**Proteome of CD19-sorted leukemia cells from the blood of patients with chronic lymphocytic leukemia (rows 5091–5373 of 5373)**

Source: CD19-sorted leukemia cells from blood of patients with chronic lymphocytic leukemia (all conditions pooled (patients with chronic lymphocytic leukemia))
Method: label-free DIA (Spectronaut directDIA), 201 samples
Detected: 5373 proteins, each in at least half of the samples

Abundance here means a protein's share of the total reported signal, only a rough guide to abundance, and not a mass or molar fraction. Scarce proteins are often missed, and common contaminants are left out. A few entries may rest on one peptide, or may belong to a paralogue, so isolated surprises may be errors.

| rank | gene | accession | protein | abundance (ppm) | found in |
| --- | --- | --- | --- | --- | --- |
| 5091 | SPATA5L1 | SPATA5L1 | spermatogenesis associated 5 like 1 | 1.9 | 155/201 |
| 5092 | UAP1L1 | Q3KQV9 | UDP-N-acetylhexosamine pyrophosphorylase-like protein 1 | 1.9 | 125/201 |
| 5093 | UBAC2 | Q8NBM4 | Ubiquitin-associated domain-containing protein 2 | 1.9 | 111/201 |
| 5094 | SUPT20H | Q8NEM7 | Transcription factor SPT20 homolog | 1.9 | 155/201 |
| 5095 | FBXL12 | Q9NXK8 | F-box/LRR-repeat protein 12 | 1.9 | 148/201 |
| 5096 | GPATCH4 | Q5T3I0 | G patch domain-containing protein 4 | 1.8 | 120/201 |
| 5097 | PRPF18 | Q99633 | Pre-mRNA-splicing factor 18 | 1.8 | 129/201 |
| 5098 | DLG1 | Q12959 | Disks large homolog 1 | 1.8 | 137/201 |
| 5099 | SLC16A3 | O15427 | Monocarboxylate transporter 4 | 1.8 | 112/201 |
| 5100 | TRIP4 | Q15650 | Activating signal cointegrator 1 | 1.8 | 121/201 |
| 5101 | E2F4 | Q16254 | Transcription factor E2F4 | 1.8 | 158/201 |
| 5102 | FBXL18 | Q96ME1 | F-box/LRR-repeat protein 18 | 1.8 | 134/201 |
| 5103 | OAT | P04181 | Ornithine aminotransferase, mitochondrial | 1.8 | 144/201 |
| 5104 | PSEN1 | P49768 | Presenilin-1 | 1.8 | 108/201 |
| 5105 | PHGDH | O43175 | D-3-phosphoglycerate dehydrogenase | 1.8 | 126/201 |
| 5106 | PARG | Q86W56 | Poly(ADP-ribose) glycohydrolase | 1.8 | 126/201 |
| 5107 | BTN3A3 | O00478 | Butyrophilin subfamily 3 member A3 | 1.8 | 111/201 |
| 5108 | PPP1R3E | Q9H7J1 | Protein phosphatase 1 regulatory subunit 3E | 1.8 | 107/201 |
| 5109 | ARL15 | Q9NXU5 | ADP-ribosylation factor-like protein 15 | 1.8 | 164/201 |
| 5110 | PIGG | Q5H8A4 | GPI ethanolamine phosphate transferase 2, catalytic subunit | 1.8 | 110/201 |
| 5111 | NIBAN1 | Q9BZQ8 | Protein Niban 1 | 1.8 | 118/201 |
| 5112 | MSMO1 | Q15800 | Methylsterol monooxygenase 1 | 1.8 | 139/201 |
| 5113 | UBAC1 | Q9BSL1 | Ubiquitin-associated domain-containing protein 1 | 1.8 | 112/201 |
| 5114 | LDLRAP1 | Q5SW96 | Low density lipoprotein receptor adapter protein 1 | 1.8 | 132/201 |
| 5115 | IDNK | Q5T6J7 | Probable gluconokinase | 1.7 | 131/201 |
| 5116 | MAN2B2 | Q9Y2E5 | Epididymis-specific alpha-mannosidase | 1.7 | 152/201 |
| 5117 | DEAF1 | O75398 | Deformed epidermal autoregulatory factor 1 homolog | 1.7 | 102/201 |
| 5118 | GPHN | Q9NQX3 | Gephyrin | 1.7 | 111/201 |
| 5119 | MAP3K2 | Q9Y2U5 | Mitogen-activated protein kinase kinase kinase 2 | 1.7 | 127/201 |
| 5120 | MAPK8 | P45983 | Mitogen-activated protein kinase 8 | 1.7 | 136/201 |
| 5121 | NEIL2 | Q969S2 | Endonuclease 8-like 2 | 1.7 | 102/201 |
| 5122 | PADI2 | Q9Y2J8 | Protein-arginine deiminase type-2 | 1.7 | 110/201 |
| 5123 | FUOM | A2VDF0 | Fucose mutarotase | 1.7 | 145/201 |
| 5124 | PRIM2 | P49643 | DNA primase large subunit | 1.7 | 145/201 |
| 5125 | TADA1 | Q96BN2 | Transcriptional adapter 1 | 1.7 | 122/201 |
| 5126 | TMEM35B | Q8NCS4 | Transmembrane protein 35B | 1.7 | 147/201 |
| 5127 | CDK19 | Q9BWU1 | Cyclin-dependent kinase 19 | 1.7 | 128/201 |
| 5128 | CFLAR | O15519 | CASP8 and FADD-like apoptosis regulator | 1.7 | 163/201 |
| 5129 | NFAT5 | O94916 | Nuclear factor of activated T-cells 5 | 1.7 | 120/201 |
| 5130 | TLR7 | Q9NYK1 | Toll-like receptor 7 | 1.7 | 158/201 |
| 5131 | MORC2 | Q9Y6X9 | ATPase MORC2 | 1.7 | 136/201 |
| 5132 | SZT2 | Q5T011 | KICSTOR complex protein SZT2 | 1.7 | 145/201 |
| 5133 | ANTXR2 | P58335 | Anthrax toxin receptor 2 | 1.7 | 128/201 |
| 5134 | CEP63 | Q96MT8 | Centrosomal protein of 63 kDa | 1.7 | 165/201 |
| 5135 | TRIM32 | Q13049 | E3 ubiquitin-protein ligase TRIM32 | 1.7 | 117/201 |
| 5136 | MINDY1 | Q8N5J2 | Ubiquitin carboxyl-terminal hydrolase MINDY-1 | 1.7 | 122/201 |
| 5137 | MTFMT | Q96DP5 | Methionyl-tRNA formyltransferase, mitochondrial | 1.7 | 141/201 |
| 5138 | RCCD1 | A6NED2 | RCC1 domain-containing protein 1 | 1.7 | 132/201 |
| 5139 | TRMT2B | Q96GJ1 | tRNA (uracil-5-)-methyltransferase homolog B | 1.6 | 137/201 |
| 5140 | TEP1 | Q99973 | Telomerase protein component 1 | 1.6 | 156/201 |
| 5141 | ISYNA1 | Q9NPH2 | Inositol-3-phosphate synthase 1 | 1.6 | 127/201 |
| 5142 | PSMG3 | Q9BT73 | Proteasome assembly chaperone 3 | 1.6 | 107/201 |
| 5143 | CDK2 | P24941 | Cyclin-dependent kinase 2 | 1.6 | 124/201 |
| 5144 | GPCPD1 | Q9NPB8 | Glycerophosphocholine phosphodiesterase GPCPD1 | 1.6 | 142/201 |
| 5145 | MOV10 | Q9HCE1 | Helicase MOV-10 | 1.6 | 139/201 |
| 5146 | HECA | Q9UBI9 | Headcase protein homolog | 1.6 | 115/201 |
| 5147 | RAI1 | Q7Z5J4 | Retinoic acid-induced protein 1 | 1.6 | 135/201 |
| 5148 | TPMT | P51580 | Thiopurine S-methyltransferase | 1.6 | 113/201 |
| 5149 | TTC27 | Q6P3X3 | Tetratricopeptide repeat protein 27 | 1.6 | 119/201 |
| 5150 | SLC38A1 | Q9H2H9 | Sodium-coupled neutral amino acid symporter 1 | 1.6 | 117/201 |
| 5151 | ARHGAP5 | Q13017 | Rho GTPase-activating protein 5 | 1.6 | 137/201 |
| 5152 | CBX6 | O95503 | Chromobox protein homolog 6 | 1.6 | 117/201 |
| 5153 | CAMLG | P49069 | Guided entry of tail-anchored proteins factor CAMLG | 1.6 | 111/201 |
| 5154 | COL1A1 | P02452 | Collagen alpha-1(I) chain | 1.6 | 105/201 |
| 5155 | DHRS7B | Q6IAN0 | Dehydrogenase/reductase SDR family member 7B | 1.6 | 118/201 |
| 5156 | ASCC1 | Q8N9N2 | Activating signal cointegrator 1 complex subunit 1 | 1.6 | 137/201 |
| 5157 | GDPD1 | Q8N9F7 | Lysophospholipase D GDPD1 | 1.6 | 138/201 |
| 5158 | MCUB | Q9NWR8 | Calcium uniporter regulatory subunit MCUb, mitochondrial | 1.6 | 124/201 |
| 5159 | PPL | O60437 | Periplakin | 1.6 | 101/201 |
| 5160 | IRF1 | P10914 | Interferon regulatory factor 1 | 1.6 | 113/201 |
| 5161 | GPATCH1 | Q9BRR8 | G patch domain-containing protein 1 | 1.6 | 144/201 |
| 5162 | SEMA4A | Q9H3S1 | Semaphorin-4A | 1.5 | 111/201 |
| 5163 | MED21 | Q13503 | Mediator of RNA polymerase II transcription subunit 21 | 1.5 | 129/201 |
| 5164 | ACPP | ACPP | acid phosphatase, prostate,acid phosphatase, prostate,acid phosphatase, prostate,acid phosphatase, prostate,acid phosphatase, prostate | 1.5 | 107/201 |
| 5165 | FYN | P06241 | Tyrosine-protein kinase Fyn | 1.5 | 118/201 |
| 5166 | PEAK1 | Q9H792 | Inactive tyrosine-protein kinase PEAK1 | 1.5 | 136/201 |
| 5167 | GOLGA4 | Q13439 | Golgin subfamily A member 4 | 1.5 | 131/201 |
| 5168 | BUD13 | Q9BRD0 | BUD13 homolog | 1.5 | 126/201 |
| 5169 | AP4S1 | Q9Y587 | AP-4 complex subunit sigma-1 | 1.5 | 149/201 |
| 5170 | TWNK | Q96RR1 | Twinkle mtDNA helicase | 1.5 | 114/201 |
| 5171 | ZBTB11 | O95625 | Zinc finger and BTB domain-containing protein 11 | 1.5 | 117/201 |
| 5172 | SETD3 | Q86TU7 | Actin-histidine N-methyltransferase | 1.5 | 134/201 |
| 5173 | ANAPC4 | Q9UJX5 | Anaphase-promoting complex subunit 4 | 1.5 | 126/201 |
| 5174 | PNPLA7 | Q6ZV29 | Patatin-like phospholipase domain-containing protein 7 | 1.5 | 115/201 |
| 5175 | JUN | P05412 | Transcription factor Jun | 1.5 | 120/201 |
| 5176 | MAP3K4 | Q9Y6R4 | Mitogen-activated protein kinase kinase kinase 4 | 1.5 | 138/201 |
| 5177 | SLC27A1 | Q6PCB7 | Long-chain fatty acid transport protein 1 | 1.5 | 101/201 |
| 5178 | PHF20L1 | A8MW92 | PHD finger protein 20-like protein 1 | 1.5 | 109/201 |
| 5179 | METTL17 | Q9H7H0 | Ribosome assembly protein METTL17, mitochondrial | 1.5 | 107/201 |
| 5180 | ZNF579 | Q8NAF0 | Zinc finger protein 579 | 1.5 | 111/201 |
| 5181 | ABCD2 | Q9UBJ2 | ATP-binding cassette sub-family D member 2 | 1.5 | 122/201 |
| 5182 | HMBOX1 | Q6NT76 | Homeobox-containing protein 1 | 1.5 | 102/201 |
| 5183 | RBM47 | A0AV96 | RNA-binding protein 47 | 1.5 | 101/201 |
| 5184 | FRY | Q5TBA9 | Protein furry homolog | 1.5 | 146/201 |
| 5185 | PTGS1 | P23219 | Prostaglandin G/H synthase 1 | 1.4 | 133/201 |
| 5186 | SGK3 | Q96BR1 | Serine/threonine-protein kinase Sgk3 | 1.4 | 115/201 |
| 5187 | LMF1 | Q96S06 | Lipase maturation factor 1 | 1.4 | 115/201 |
| 5188 | MARF1 | Q9Y4F3 | Meiosis regulator and mRNA stability factor 1 | 1.4 | 141/201 |
| 5189 | SLC18B1 | Q6NT16 | MFS-type transporter SLC18B1 | 1.4 | 107/201 |
| 5190 | CFAP410 | O43822 | Cilia- and flagella-associated protein 410 | 1.4 | 121/201 |
| 5191 | DGCR8 | Q8WYQ5 | Microprocessor complex subunit DGCR8 | 1.4 | 119/201 |
| 5192 | DHX35 | Q9H5Z1 | Probable ATP-dependent RNA helicase DHX35 | 1.4 | 116/201 |
| 5193 | MTF2 | Q9Y483 | Metal-response element-binding transcription factor 2 | 1.4 | 144/201 |
| 5194 | PURB | Q96QR8 | Transcriptional regulator protein Pur-beta | 1.4 | 137/201 |
| 5195 | TTPAL | Q9BTX7 | Alpha-tocopherol transfer protein-like | 1.4 | 143/201 |
| 5196 | ZNF281 | Q9Y2X9 | Zinc finger protein 281 | 1.4 | 131/201 |
| 5197 | NAGLU | P54802 | Alpha-N-acetylglucosaminidase | 1.4 | 117/201 |
| 5198 | JMJD7 | P0C870 | Bifunctional peptidase and (3S)-lysyl hydroxylase JMJD7 | 1.4 | 109/201 |
| 5199 | LIPT1 | Q9Y234 | Lipoyl amidotransferase LIPT1, mitochondrial | 1.4 | 124/201 |
| 5200 | ANKZF1 | Q9H8Y5 | tRNA endonuclease ANKZF1 | 1.4 | 132/201 |
| 5201 | SEMA4D | Q92854 | Semaphorin-4D | 1.4 | 112/201 |
| 5202 | CEMIP2 | Q9UHN6 | Cell surface hyaluronidase CEMIP2 | 1.4 | 121/201 |
| 5203 | DCTN5 | Q9BTE1 | Dynactin subunit 5 | 1.4 | 130/201 |
| 5204 | NCOA1 | Q15788 | Nuclear receptor coactivator 1 | 1.4 | 137/201 |
| 5205 | CCDC88C | Q9P219 | Protein Daple | 1.4 | 120/201 |
| 5206 | ZBTB38 | Q8NAP3 | Zinc finger and BTB domain-containing protein 38 | 1.4 | 121/201 |
| 5207 | TBC1D2B | Q9UPU7 | TBC1 domain family member 2B | 1.4 | 130/201 |
| 5208 | SOS1 | Q07889 | Son of sevenless homolog 1 | 1.4 | 133/201 |
| 5209 | SORL1 | Q92673 | Sortilin-related receptor | 1.4 | 104/201 |
| 5210 | BICRA | Q9NZM4 | BRD4-interacting chromatin-remodeling complex-associated protein | 1.3 | 148/201 |
| 5211 | SCYL3 | Q8IZE3 | Protein-associating with the carboxyl-terminal domain of ezrin | 1.3 | 148/201 |
| 5212 | MALSU1 | Q96EH3 | Mitochondrial assembly of ribosomal large subunit protein 1 | 1.3 | 118/201 |
| 5213 | CACUL1 | Q86Y37 | CDK2-associated and cullin domain-containing protein 1 | 1.3 | 123/201 |
| 5214 | NIPA1 | Q7RTP0 | Magnesium transporter NIPA1 | 1.3 | 112/201 |
| 5215 | YIPF3 | Q9GZM5 | Protein YIPF3 | 1.3 | 126/201 |
| 5216 | LIME1 | Q9H400 | Lck-interacting transmembrane adapter 1 | 1.3 | 118/201 |
| 5217 | CENPV | Q7Z7K6 | Centromere protein V | 1.3 | 109/201 |
| 5218 | FAM32A | Q9Y421 | Protein FAM32A | 1.3 | 122/201 |
| 5219 | APBB1 | O00213 | Amyloid beta precursor protein binding family B member 1 | 1.3 | 123/201 |
| 5220 | CTC1 | Q2NKJ3 | CST complex subunit CTC1 | 1.3 | 122/201 |
| 5221 | MROH1 | Q8NDA8 | Maestro heat-like repeat-containing protein family member 1 | 1.3 | 131/201 |
| 5222 | BCL2L1 | Q07817 | Bcl-2-like protein 1 | 1.3 | 102/201 |
| 5223 | ALG12 | Q9BV10 | Dol-P-Man:Man(7)GlcNAc(2)-PP-Dol alpha-1,6-mannosyltransferase | 1.3 | 113/201 |
| 5224 | METTL5 | Q9NRN9 | rRNA N(6)-adenosine-methyltransferase METTL5 | 1.3 | 120/201 |
| 5225 | DYNLT1 | P63172 | Dynein light chain Tctex-type 1 | 1.3 | 104/201 |
| 5226 | MTMR6 | Q9Y217 | Phosphatidylinositol-3,5-bisphosphate 3-phosphatase MTMR6 | 1.3 | 123/201 |
| 5227 | CLUH | O75153 | Clustered mitochondria protein homolog | 1.3 | 131/201 |
| 5228 | RAPGEF2 | Q9Y4G8 | Rap guanine nucleotide exchange factor 2 | 1.3 | 127/201 |
| 5229 | POLR3E | Q9NVU0 | DNA-directed RNA polymerase III subunit RPC5 | 1.3 | 141/201 |
| 5230 | KCNN4 | O15554 | Intermediate conductance calcium-activated potassium channel protein 4 | 1.3 | 135/201 |
| 5231 | LRSAM1 | Q6UWE0 | E3 ubiquitin-protein ligase LRSAM1 | 1.3 | 119/201 |
| 5232 | MARS2 | Q96GW9 | Methionine--tRNA ligase, mitochondrial | 1.3 | 118/201 |
| 5233 | GRAMD4 | Q6IC98 | GRAM domain-containing protein 4 | 1.3 | 101/201 |
| 5234 | ERC1 | Q8IUD2 | ELKS/Rab6-interacting/CAST family member 1 | 1.3 | 110/201 |
| 5235 | FPGT | O14772 | Fucose-1-phosphate guanylyltransferase | 1.3 | 137/201 |
| 5236 | TTC7A | Q9ULT0 | Tetratricopeptide repeat protein 7A | 1.3 | 136/201 |
| 5237 | CCDC82 | Q8N4S0 | Coiled-coil domain-containing protein 82 | 1.3 | 132/201 |
| 5238 | FGGY | Q96C11 | FGGY carbohydrate kinase domain-containing protein | 1.3 | 115/201 |
| 5239 | PUS7 | Q96PZ0 | Pseudouridylate synthase 7 homolog | 1.3 | 126/201 |
| 5240 | PIGO | Q8TEQ8 | GPI ethanolamine phosphate transferase 3, catalytic subunit | 1.3 | 123/201 |
| 5241 | MRTFB | Q9ULH7 | Myocardin-related transcription factor B | 1.3 | 123/201 |
| 5242 | GBP5 | Q96PP8 | Guanylate-binding protein 5 | 1.3 | 145/201 |
| 5243 | MED9 | Q9NWA0 | Mediator of RNA polymerase II transcription subunit 9 | 1.2 | 117/201 |
| 5244 | SMUG1 | Q53HV7 | Single-strand selective monofunctional uracil DNA glycosylase | 1.2 | 113/201 |
| 5245 | DNAJC5 | Q9H3Z4 | DnaJ homolog subfamily C member 5 | 1.2 | 110/201 |
| 5246 | ECHDC3 | Q96DC8 | Enoyl-CoA hydratase domain-containing protein 3, mitochondrial | 1.2 | 108/201 |
| 5247 | ANGEL2 | Q5VTE6 | Protein angel homolog 2 | 1.2 | 129/201 |
| 5248 | ACOT2 | P49753 | Acyl-coenzyme A thioesterase 2, mitochondrial | 1.2 | 116/201 |
| 5249 | STK19 | STK19 | serine/threonine kinase 19 | 1.2 | 111/201 |
| 5250 | ATG9A | Q7Z3C6 | Autophagy-related protein 9A | 1.2 | 144/201 |
| 5251 | GABPB2 | Q8TAK5 | GA-binding protein subunit beta-2 | 1.2 | 125/201 |
| 5252 | POP4 | O95707 | Ribonuclease P protein subunit p29 | 1.2 | 136/201 |
| 5253 | B3GLCT | Q6Y288 | Beta-1,3-glucosyltransferase | 1.2 | 116/201 |
| 5254 | HEATR3 | Q7Z4Q2 | HEAT repeat-containing protein 3 | 1.2 | 137/201 |
| 5255 | SMC4 | Q9NTJ3 | Structural maintenance of chromosomes protein 4 | 1.2 | 117/201 |
| 5256 | SOS2 | Q07890 | Son of sevenless homolog 2 | 1.2 | 127/201 |
| 5257 | OFD1 | O75665 | Centriole and centriolar satellite protein OFD1 | 1.2 | 161/201 |
| 5258 | SNTB1 | Q13884 | Beta-1-syntrophin | 1.2 | 104/201 |
| 5259 | DOCK7 | Q96N67 | Dedicator of cytokinesis protein 7 | 1.2 | 121/201 |
| 5260 | UMAD1 | C9J7I0 | UBAP1-MVB12-associated (UMA)-domain containing protein 1 | 1.2 | 118/201 |
| 5261 | DNAJC16 | Q9Y2G8 | DnaJ homolog subfamily C member 16 | 1.2 | 135/201 |
| 5262 | AP4B1 | Q9Y6B7 | AP-4 complex subunit beta-1 | 1.2 | 110/201 |
| 5263 | ABCC4 | O15439 | ATP-binding cassette sub-family C member 4 | 1.1 | 138/201 |
| 5264 | ITGA4 | P13612 | Integrin alpha-4 | 1.1 | 127/201 |
| 5265 | PDLIM7 | Q9NR12 | PDZ and LIM domain protein 7 | 1.1 | 109/201 |
| 5266 | NLRP1 | Q9C000 | NACHT, LRR and PYD domains-containing protein 1 | 1.1 | 122/201 |
| 5267 | PRRC2B | Q5JSZ5 | Protein PRRC2B | 1.1 | 112/201 |
| 5268 | PATZ1 | Q9HBE1 | POZ-, AT hook-, and zinc finger-containing protein 1 | 1.1 | 110/201 |
| 5269 | AHDC1 | Q5TGY3 | Transcription factor Gibbin | 1.1 | 116/201 |
| 5270 | LRIF1 | Q5T3J3 | Ligand-dependent nuclear receptor-interacting factor 1 | 1.1 | 120/201 |
| 5271 | LIPT2 | A6NK58 | Octanoyl-[acyl-carrier-protein]:protein N-octanoyltransferase LIPT2, mitochondrial | 1.1 | 114/201 |
| 5272 | DUS1L | Q6P1R4 | tRNA-dihydrouridine(16/17) synthase [NAD(P)(+)]-like | 1.1 | 105/201 |
| 5273 | MADD | Q8WXG6 | MAP kinase-activating death domain protein | 1.1 | 128/201 |
| 5274 | FAM20B | O75063 | Glycosaminoglycan xylosylkinase | 1.1 | 121/201 |
| 5275 | PELO | Q9BRX2 | Protein pelota homolog | 1.1 | 108/201 |
| 5276 | TMEM87A | Q8NBN3 | Transmembrane protein 87A | 1.1 | 148/201 |
| 5277 | CYB5R4 | Q7L1T6 | Cytochrome b5 reductase 4 | 1.1 | 124/201 |
| 5278 | BAP1 | Q92560 | Ubiquitin carboxyl-terminal hydrolase BAP1 | 1.1 | 149/201 |
| 5279 | CDK2AP1 | O14519 | Cyclin-dependent kinase 2-associated protein 1 | 1.1 | 134/201 |
| 5280 | ACACA | Q13085 | Acetyl-CoA carboxylase 1 | 1.1 | 129/201 |
| 5281 | PRR14 | Q9BWN1 | Proline-rich protein 14 | 1.1 | 123/201 |
| 5282 | DENND1A | Q8TEH3 | DENN domain-containing protein 1A | 1.1 | 115/201 |
| 5283 | SLC25A35 | Q3KQZ1 | Solute carrier family 25 member 35 | 1.1 | 133/201 |
| 5284 | IER5 | Q5VY09 | Immediate early response gene 5 protein | 1.1 | 131/201 |
| 5285 | RETSAT | Q6NUM9 | All-trans-retinol 13,14-reductase | 1 | 138/201 |
| 5286 | C1orf174 | Q8IYL3 | UPF0688 protein C1orf174 | 1 | 102/201 |
| 5287 | TRIM13 | O60858 | E3 ubiquitin-protein ligase TRIM13 | 1 | 103/201 |
| 5288 | PLXNC1 | O60486 | Plexin-C1 | 1 | 109/201 |
| 5289 | RALGAPA1 | Q6GYQ0 | Ral GTPase-activating protein subunit alpha-1 | 1 | 125/201 |
| 5290 | TRIO | O75962 | Triple functional domain protein | 1 | 121/201 |
| 5291 | PDE4DIP | Q5VU43 | Myomegalin | 1 | 106/201 |
| 5292 | MTA3 | Q9BTC8 | Metastasis-associated protein MTA3 | 1 | 117/201 |
| 5293 | TASOR2 | Q5VWN6 | Protein TASOR 2 | 1 | 122/201 |
| 5294 | BCAS3 | Q9H6U6 | BCAS3 microtubule associated cell migration factor | 1 | 121/201 |
| 5295 | EIF2AK4 | Q9P2K8 | eIF-2-alpha kinase GCN2 | 0.98 | 119/201 |
| 5296 | PIKFYVE | Q9Y2I7 | 1-phosphatidylinositol 3-phosphate 5-kinase | 0.98 | 114/201 |
| 5297 | SRC | P12931 | Proto-oncogene tyrosine-protein kinase Src | 0.97 | 105/201 |
| 5298 | MEAK7 | Q6P9B6 | MTOR-associated protein MEAK7 | 0.97 | 116/201 |
| 5299 | ARID3A | Q99856 | AT-rich interactive domain-containing protein 3A | 0.97 | 112/201 |
| 5300 | PHF20 | Q9BVI0 | PHD finger protein 20 | 0.97 | 115/201 |
| 5301 | VAV3 | Q9UKW4 | Guanine nucleotide exchange factor VAV3 | 0.97 | 128/201 |
| 5302 | RIPOR1 | Q6ZS17 | Rho family-interacting cell polarization regulator 1 | 0.97 | 113/201 |
| 5303 | AHNAK2 | Q8IVF2 | Protein AHNAK2 | 0.96 | 137/201 |
| 5304 | CCNYL1 | Q8N7R7 | Cyclin-Y-like protein 1 | 0.96 | 105/201 |
| 5305 | NUDT18 | Q6ZVK8 | 8-oxo-dGDP phosphatase NUDT18 | 0.96 | 102/201 |
| 5306 | DICER1 | Q9UPY3 | Endoribonuclease Dicer | 0.96 | 122/201 |
| 5307 | LPCAT4 | Q643R3 | Lysophospholipid acyltransferase LPCAT4 | 0.95 | 129/201 |
| 5308 | UTRN | P46939 | Utrophin | 0.94 | 128/201 |
| 5309 | KDM3A | Q9Y4C1 | Lysine-specific demethylase 3A | 0.94 | 132/201 |
| 5310 | TINF2 | Q9BSI4 | TERF1-interacting nuclear factor 2 | 0.93 | 101/201 |
| 5311 | HSBP1 | O75506 | Heat shock factor-binding protein 1 | 0.93 | 106/201 |
| 5312 | METTL9 | Q9H1A3 | Protein-L-histidine N-pros-methyltransferase | 0.93 | 111/201 |
| 5313 | FHOD1 | Q9Y613 | FH1/FH2 domain-containing protein 1 | 0.91 | 125/201 |
| 5314 | CLP1 | Q92989 | Polyribonucleotide 5'-hydroxyl-kinase Clp1 | 0.9 | 111/201 |
| 5315 | GNPNAT1 | Q96EK6 | Glucosamine 6-phosphate N-acetyltransferase | 0.9 | 116/201 |
| 5316 | MVB12A | Q96EY5 | Multivesicular body subunit 12A | 0.89 | 102/201 |
| 5317 | PHF12 | Q96QT6 | PHD finger protein 12 | 0.89 | 104/201 |
| 5318 | RGS3 | P49796 | Regulator of G-protein signaling 3 | 0.88 | 108/201 |
| 5319 | EZH1 | Q92800 | Histone-lysine N-methyltransferase EZH1 | 0.87 | 116/201 |
| 5320 | GAB2 | Q9UQC2 | GRB2-associated-binding protein 2 | 0.87 | 103/201 |
| 5321 | ST3GAL1 | Q11201 | CMP-N-acetylneuraminate-beta-galactosamide-alpha-2,3-sialyltransferase 1 | 0.86 | 120/201 |
| 5322 | COG7 | P83436 | Conserved oligomeric Golgi complex subunit 7 | 0.84 | 105/201 |
| 5323 | TERF1 | P54274 | Telomeric repeat-binding factor 1 | 0.83 | 113/201 |
| 5324 | AP4E1 | Q9UPM8 | AP-4 complex subunit epsilon-1 | 0.83 | 117/201 |
| 5325 | TRUB2 | O95900 | Pseudouridylate synthase TRUB2, mitochondrial | 0.83 | 117/201 |
| 5326 | HMGN5 | P82970 | High mobility group nucleosome-binding domain-containing protein 5 | 0.82 | 110/201 |
| 5327 | YEATS2 | Q9ULM3 | YEATS domain-containing protein 2 | 0.82 | 117/201 |
| 5328 | MTIF3 | Q9H2K0 | Translation initiation factor IF-3, mitochondrial | 0.82 | 102/201 |
| 5329 | LTN1 | O94822 | E3 ubiquitin-protein ligase listerin | 0.82 | 127/201 |
| 5330 | ZC3H8 | Q8N5P1 | Zinc finger CCCH domain-containing protein 8 | 0.81 | 105/201 |
| 5331 | YIPF6 | Q96EC8 | Protein YIPF6 | 0.81 | 101/201 |
| 5332 | NCDN | Q9UBB6 | Neurochondrin | 0.79 | 113/201 |
| 5333 | ANKS1A | Q92625 | Ankyrin repeat and SAM domain-containing protein 1A | 0.79 | 109/201 |
| 5334 | SINHCAF | Q9NP50 | SIN3-HDAC complex-associated factor | 0.79 | 111/201 |
| 5335 | P2RX4 | Q99571 | P2X purinoceptor 4 | 0.79 | 120/201 |
| 5336 | TOR1B | O14657 | Torsin-1B | 0.79 | 125/201 |
| 5337 | SLC44A1 | Q8WWI5 | Choline transporter-like protein 1 | 0.78 | 106/201 |
| 5338 | THAP4 | Q8WY91 | Peroxynitrite isomerase THAP4 | 0.78 | 128/201 |
| 5339 | CLK4 | Q9HAZ1 | Dual specificity protein kinase CLK4 | 0.77 | 116/201 |
| 5340 | SMARCAD1 | Q9H4L7 | SWI/SNF-related matrix-associated actin-dependent regulator of chromatin subfamily A containing DEAD/H box 1 | 0.77 | 133/201 |
| 5341 | PDK4 | Q16654 | [Pyruvate dehydrogenase (acetyl-transferring)] kinase isozyme 4, mitochondrial | 0.77 | 124/201 |
| 5342 | FAM117B | Q6P1L5 | Protein FAM117B | 0.75 | 110/201 |
| 5343 | IQSEC1 | Q6DN90 | IQ motif and SEC7 domain-containing protein 1 | 0.72 | 111/201 |
| 5344 | OGFOD1 | Q8N543 | Prolyl 3-hydroxylase OGFOD1 | 0.72 | 118/201 |
| 5345 | MYO1D | O94832 | Unconventional myosin-Id | 0.72 | 112/201 |
| 5346 | P3H1 | Q32P28 | Prolyl 3-hydroxylase 1 | 0.71 | 125/201 |
| 5347 | TRANK1 | O15050 | TPR and ankyrin repeat-containing protein 1 | 0.7 | 125/201 |
| 5348 | ATL1 | Q8WXF7 | Atlastin-1 | 0.67 | 119/201 |
| 5349 | FMNL2 | Q96PY5 | Formin-like protein 2 | 0.66 | 115/201 |
| 5350 | RANBP6 | O60518 | Ran-binding protein 6 | 0.66 | 112/201 |
| 5351 | HAUS6 | Q7Z4H7 | HAUS augmin-like complex subunit 6 | 0.65 | 109/201 |
| 5352 | PAN2 | Q504Q3 | PAN2-PAN3 deadenylation complex catalytic subunit PAN2 | 0.63 | 105/201 |
| 5353 | RBM23 | Q86U06 | Probable RNA-binding protein 23 | 0.62 | 109/201 |
| 5354 | DPH1 | Q9BZG8 | 2-(3-amino-3-carboxypropyl)histidine synthase subunit 1 | 0.59 | 117/201 |
| 5355 | SLC25A17 | O43808 | Peroxisomal membrane protein PMP34 | 0.58 | 114/201 |
| 5356 | SECISBP2L | Q93073 | Selenocysteine insertion sequence-binding protein 2-like | 0.55 | 103/201 |
| 5357 | ZNF217 | O75362 | Zinc finger protein 217 | 0.55 | 107/201 |
| 5358 | PPP1R16B | Q96T49 | Protein phosphatase 1 regulatory inhibitor subunit 16B | 0.53 | 101/201 |
| 5359 | PIK3C2A | O00443 | Phosphatidylinositol 4-phosphate 3-kinase C2 domain-containing subunit alpha | 0.53 | 110/201 |
| 5360 | NAF1 | Q96HR8 | H/ACA ribonucleoprotein complex non-core subunit NAF1 | 0.53 | 111/201 |
| 5361 | TRAF2 | Q12933 | TNF receptor-associated factor 2 | 0.53 | 102/201 |
| 5362 | TRAF5 | O00463 | TNF receptor-associated factor 5 | 0.52 | 102/201 |
| 5363 | EIF4G3 | O43432 | Eukaryotic translation initiation factor 4 gamma 3 | 0.52 | 113/201 |
| 5364 | GNB1L | Q9BYB4 | Guanine nucleotide-binding protein subunit beta-like protein 1 | 0.5 | 106/201 |
| 5365 | MAP3K8 | P41279 | Mitogen-activated protein kinase kinase kinase 8 | 0.45 | 107/201 |
| 5366 | CAND2 | O75155 | Cullin-associated NEDD8-dissociated protein 2 | 0.45 | 116/201 |
| 5367 | TTI1 | O43156 | TELO2-interacting protein 1 homolog | 0.43 | 102/201 |
| 5368 | SNX4 | O95219 | Sorting nexin-4 | 0.41 | 109/201 |
| 5369 | SPATS2 | Q86XZ4 | Spermatogenesis-associated serine-rich protein 2 | 0.4 | 102/201 |
| 5370 | MYOF | Q9NZM1 | Myoferlin | 0.39 | 109/201 |
| 5371 | ZBED1 | O96006 | E3 SUMO-protein ligase ZBED1 | 0.35 | 103/201 |
| 5372 | RALGAPA2 | Q2PPJ7 | Ral GTPase-activating protein subunit alpha-2 | 0.32 | 121/201 |
| 5373 | RHBDF2 | Q6PJF5 | Inactive rhomboid protein 2 | 0.069 | 126/201 |